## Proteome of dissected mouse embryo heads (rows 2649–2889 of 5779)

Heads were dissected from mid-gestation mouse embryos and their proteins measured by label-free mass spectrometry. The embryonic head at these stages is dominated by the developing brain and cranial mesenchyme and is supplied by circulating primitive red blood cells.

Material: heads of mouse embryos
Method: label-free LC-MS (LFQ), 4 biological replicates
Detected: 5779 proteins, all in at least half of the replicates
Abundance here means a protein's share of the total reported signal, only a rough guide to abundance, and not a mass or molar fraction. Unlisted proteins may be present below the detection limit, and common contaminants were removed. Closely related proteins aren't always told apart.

2649. Golt1b [Q9CR60]  27 ppm
2650. Ncor2 [F8VQL9]  27 ppm
2651. Mettl13 [Q91YR5]  27 ppm
2652. Aif1l [Q9EQX4]  27 ppm
2653. Ogdhl [B2RXT3]  27 ppm
2654. Man2a1 [P27046]  26 ppm
2655. Cfap20 [Q8BTU1]  26 ppm
2656. Rsrc2 [S4R2L4]  26 ppm
2657. Cks1b [P61025]  26 ppm
2658. Dag1 [Q62165]  26 ppm
2659. Adprs [Q8CG72]  26 ppm
2660. Fyttd1 [Q91Z49]  26 ppm
2661. Meis1 [Q60954]  26 ppm
2662. Pak4 [Q8BTW9]  26 ppm
2663. Sec24a [Q3U2P1]  26 ppm
2664. Arfgap1 [Q9EPJ9]  26 ppm
2665. Serpina1a/Serpina1c [P07758]  26 ppm
2666. Ddx49 [Q4FZF3]  26 ppm
2667. Dst [Q91ZU6]  26 ppm
2668. Nynrin [Q5DTZ0]  26 ppm
2669. Pmvk [Q9D1G2]  26 ppm
2670. Hypk [Q9CR41]  26 ppm
2671. Rad54l2 [Q99NG0]  26 ppm
2672. Pef1 [Q8BFY6]  26 ppm
2673. Akap9 [E9QQ10]  26 ppm
2674. Pask [Q8CEE6]  26 ppm
2675. Vps28 [Q9D1C8]  26 ppm
2676. Dis3l2 [Q8CI75]  26 ppm
2677. Ca4 [Q64444]  26 ppm
2678. Virma [A2AIV2]  26 ppm
2679. Ttc4 [Q8R3H9]  26 ppm
2680. Ndufb10 [Q9DCS9]  26 ppm
2681. Pcca [Q91ZA3]  26 ppm
2682. Gtf2e2 [Q9D902]  26 ppm
2683. Nedd8 [P29595]  26 ppm
2684. Atp5if1 [O35143]  26 ppm
2685. Hpcal1 [P62748]  26 ppm
2686. Greb1l [B9EJV3]  26 ppm
2687. Fgb [Q8K0E8]  26 ppm
2688. Timm9 [Q9WV98]  26 ppm
2689. Ndufa12 [Q7TMF3]  26 ppm
2690. Chtf18 [Q8BIW9]  26 ppm
2691. Rab5a [Q9CQD1]  26 ppm
2692. Scd2 [P13011]  26 ppm
2693. Hook3 [Q8BUK6]  26 ppm
2694. Nosip [Q9D6T0]  26 ppm
2695. Mcrip1 [Q3UGS4]  26 ppm
2696. Usp38 [Q8BW70]  26 ppm
2697. Atox1 [O08997]  26 ppm
2698. Gmppb [Q8BTZ7]  26 ppm
2699. Itga5 [P11688]  26 ppm
2700. Rabl2 [E9Q9D5]  26 ppm
2701. Clpb [Q60649]  26 ppm
2702. Pkn1 [P70268]  26 ppm
2703. Mapk8 [Q91Y86]  26 ppm
2704. Cdc27 [A2A6Q5]  26 ppm
2705. Aurkb [O70126]  26 ppm
2706. Ints6 [Q6PCM2]  25 ppm
2707. Blvrb [Q923D2]  25 ppm
2708. Rnaseh2b [Q80ZV0]  25 ppm
2709. Prps2 [Q9CS42]  25 ppm
2710. Fnbp1l [Q8K012]  25 ppm
2711. Polr3c [Q9D483]  25 ppm
2712. Smap [Q9R0P4]  25 ppm
2713. Wdr37 [Q8CBE3]  25 ppm
2714. Cul4a [Q3TCH7]  25 ppm
2715. Bnip1 [Q6QD59]  25 ppm
2716. Gpd1l [Q3ULJ0]  25 ppm
2717. Kif21a [Q9QXL2]  25 ppm
2718. Maged1 [Q9QYH6]  25 ppm
2719. Dlgap4 [B1AZP2]  25 ppm
2720. Prcp [Q7TMR0]  25 ppm
2721. Nuf2 [Q99P69]  25 ppm
2722. Pou2f1 [P25425]  25 ppm
2723. Myo18a [Q9JMH9]  25 ppm
2724. Col2a1 [P28481]  25 ppm
2725. Tnpo2 [Q99LG2]  25 ppm
2726. Cd2bp2 [Q9CWK3]  25 ppm
2727. Mapre2 [Q8R001]  25 ppm
2728. Pdgfrb [P05622]  25 ppm
2729. Dnajc17 [Q91WT4]  25 ppm
2730. Prmt7 [Q922X9]  25 ppm
2731. Rnf214 [Q8BFU3]  25 ppm
2732. Mtmr6 [Q8VE11]  25 ppm
2733. Lamtor1 [Q9CQ22]  25 ppm
2734. Ccnk [O88874]  25 ppm
2735. Myo1c [Q9WTI7]  25 ppm
2736. Skic3 [F8VPK0]  25 ppm
2737. Vcpip1 [Q8CDG3]  25 ppm
2738. Ca14 [Q9WVT6]  25 ppm
2739. Znf219 [Q6IQX8]  25 ppm
2740. Lage3 [Q9CR70]  25 ppm
2741. Nme4 [Q9WV84]  25 ppm
2742. Rcbtb2 [Q99LJ7]  25 ppm
2743. Cask [O70589]  25 ppm
2744. Utp11 [Q9CZJ1]  25 ppm
2745. Exosc1 [Q9DAA6]  25 ppm
2746. Cstf2t [Q8C7E9]  25 ppm
2747. Ankle2 [Q6P1H6]  25 ppm
2748. Itgav [P43406]  25 ppm
2749. Grk2 [Q99MK8]  25 ppm
2750. Phpt1 [Q9DAK9]  25 ppm
2751. Riox2 [Q8CD15]  25 ppm
2752. Oard1 [Q8R5F3]  25 ppm
2753. Cmtr1 [Q9DBC3]  24 ppm
2754. Dach1 [Q9QYB2]  24 ppm
2755. Rasa1 [E9PYG6]  24 ppm
2756. Vti1b [O88384]  24 ppm
2757. Cwc27 [Q3TKY6]  24 ppm
2758. Riox1 [Q9JJF3]  24 ppm
2759. Arfgef1 [G3X9K3]  24 ppm
2760. Gmpr2 [Q99L27]  24 ppm
2761. Trim32 [Q8CH72]  24 ppm
2762. Tdrd3 [Q91W18]  24 ppm
2763. Grcc10 [O35127]  24 ppm
2764. Utp14b [Q6EJB6]  24 ppm
2765. Mrpl28 [Q9D1B9]  24 ppm
2766. Ctsa [P16675]  24 ppm
2767. Naa30 [Q8CES0]  24 ppm
2768. Ccdc12 [Q8R344]  24 ppm
2769. Rwdd1 [Q9CQK7]  24 ppm
2770. Ndufb5 [Q9CQH3]  24 ppm
2771. Hsd11b2 [P51661]  24 ppm
2772. Isg20l2 [Q3U1G5]  24 ppm
2773. Nde1 [Q9CZA6]  24 ppm
2774. Taf9 [Q8VI33]  24 ppm
2775. Ccdc88a [Q5SNZ0]  24 ppm
2776. Dpm1 [O70152]  24 ppm
2777. Klc2 [D3YXZ3]  24 ppm
2778. Prkci [Q62074]  24 ppm
2779. Ttk [P35761]  24 ppm
2780. Suz12 [Q80U70]  24 ppm
2781. Cwc22 [Q8C5N3]  24 ppm
2782. Srgap2 [Q91Z67]  24 ppm
2783. Srp14 [P16254]  24 ppm
2784. Drap1 [Q9D6N5]  24 ppm
2785. Nub1 [P54729]  24 ppm
2786. Znf593 [Q9DB42]  24 ppm
2787. Slc25a22 [Q9D6M3]  24 ppm
2788. Erbb2 [P70424]  24 ppm
2789. Pole2 [O54956]  24 ppm
2790. Ints8 [Q80V86]  24 ppm
2791. Zmiz1 [Q6P1E1]  24 ppm
2792. Nme7 [Q9QXL8]  24 ppm
2793. Mrps31 [Q61733]  24 ppm
2794. Fam3c [Q91VU0]  24 ppm
2795. Cwf19l1 [Q8CI33]  24 ppm
2796. Glmn [Q8BZM1]  24 ppm
2797. Znf281 [Q99LI5]  24 ppm
2798. Paox [Q8C0L6]  24 ppm
2799. Cog5 [Q8C0L8]  24 ppm
2800. Nfu1 [Q9QZ23]  24 ppm
2801. Yif1b [Q9CX30]  24 ppm
2802. Naa20 [P61600]  24 ppm
2803. Qprt [Q91X91]  24 ppm
2804. Golga2 [Q921M4]  24 ppm
2805. Rptor [Q8K4Q0]  23 ppm
2806. Snap47 [Q8R570]  23 ppm
2807. Slc4a1ap [E9Q585]  23 ppm
2808. Kctd12 [Q6WVG3]  23 ppm
2809. Crtap [Q9CYD3]  23 ppm
2810. Zwilch [Q8R060]  23 ppm
2811. Mrpl37 [Q921S7]  23 ppm
2812. Washc5 [Q8C2E7]  23 ppm
2813. Tmx2 [Q9D710]  23 ppm
2814. Atm [Q62388]  23 ppm
2815. Aak1 [Q3UHJ0]  23 ppm
2816. Plxna1 [P70206]  23 ppm
2817. Ccdc50 [Q810U5]  23 ppm
2818. Mcm3ap [Q9WUU9]  23 ppm
2819. Oxct1 [Q9D0K2]  23 ppm
2820. Pdhx [Q8BKZ9]  23 ppm
2821. Gins1 [Q9CZ15]  23 ppm
2822. Dhodh [O35435]  23 ppm
2823. Atg4b [Q8BGE6]  23 ppm
2824. Slc25a10 [Q9QZD8]  23 ppm
2825. Ctps2 [P70303]  23 ppm
2826. Riok2 [Q9CQS5]  23 ppm
2827. Ube2s [Q921J4]  23 ppm
2828. Obi1 [Q8K2Y0]  23 ppm
2829. Carnmt1 [Q80UY1]  23 ppm
2830. Ppp3cb [P48453]  23 ppm
2831. Lsm14b [Q8CGC4]  23 ppm
2832. Ppp1r14b [Q62084]  23 ppm
2833. Cep170 [Q6A065]  23 ppm
2834. Dvl2 [Q60838]  23 ppm
2835. Utp25 [Q8BTT6]  23 ppm
2836. Mrps35 [Q8BJZ4]  23 ppm
2837. Klhl9 [Q6ZPT1]  23 ppm
2838. Bag1 [Q60739]  23 ppm
2839. Srsf4 [Q8VE97]  23 ppm
2840. Dohh [Q99LN9]  23 ppm
2841. Mia2 [Q91ZV0]  23 ppm
2842. Gpx7 [Q99LJ6]  23 ppm
2843. Mrpl21 [Q9D1N9]  23 ppm
2844. Elavl2 [Q60899]  23 ppm
2845. Acsl4 [Q9QUJ7]  23 ppm
2846. Eci1 [P42125]  23 ppm
2847. Orc4 [O88708]  23 ppm
2848. Llph [Q9D945]  23 ppm
2849. Ntmt1 [Q8R2U4]  23 ppm
2850. Stk38 [Q91VJ4]  23 ppm
2851. Pdlim4 [P70271]  23 ppm
2852. Fam193a [Q8CGI1]  23 ppm
2853. Kin [Q8K339]  23 ppm
2854. Alkbh5 [Q3TSG4]  23 ppm
2855. Zmat2 [Q9CPW7]  23 ppm
2856. Srp19 [Q9D7A6]  23 ppm
2857. Akt1 [P31750]  23 ppm
2858. Pex14 [Q9R0A0]  23 ppm
2859. Ppp1r2 [Q9DCL8]  23 ppm
2860. Pkp2 [Q9CQ73]  23 ppm
2861. Pom121 [Q8K3Z9]  23 ppm
2862. Ppm1f [Q8CGA0]  23 ppm
2863. Phldb2 [Q8K1N2]  23 ppm
2864. Pacs1 [Q8K212]  23 ppm
2865. Fbn1 [Q61554]  22 ppm
2866. Med14 [A2ABV5]  22 ppm
2867. Orc5 [Q9WUV0]  22 ppm
2868. Tubgcp4 [Q9D4F8]  22 ppm
2869. Acadsb [Q9DBL1]  22 ppm
2870. Tubgcp3 [P58854]  22 ppm
2871. Sfrp1 [Q8C4U3]  22 ppm
2872. Eif1a [Q60872]  22 ppm
2873. Ddx31 [Q6NZQ2]  22 ppm
2874. Ints5 [Q8CHT3]  22 ppm
2875. Rcn3 [Q8BH97]  22 ppm
2876. Kpna6 [O35345]  22 ppm
2877. Vac14 [Q80WQ2]  22 ppm
2878. Ddx52 [Q8K301]  22 ppm
2879. Ubr7 [Q8BU04]  22 ppm
2880. Pole3 [Q9JKP7]  22 ppm
2881. Rala [P63321]  22 ppm
2882. Mrps5 [Q99N87]  22 ppm
2883. Focad [A2AKG8]  22 ppm
2884. Gatd3 [Q9D172]  22 ppm
2885. Acad8 [Q9D7B6]  22 ppm
2886. Mtco1 [P00397]  22 ppm
2887. Pccb [Q99MN9]  22 ppm
2888. Ptn [P63089]  22 ppm
2889. Dcun1d5 [Q9CXV9]  22 ppm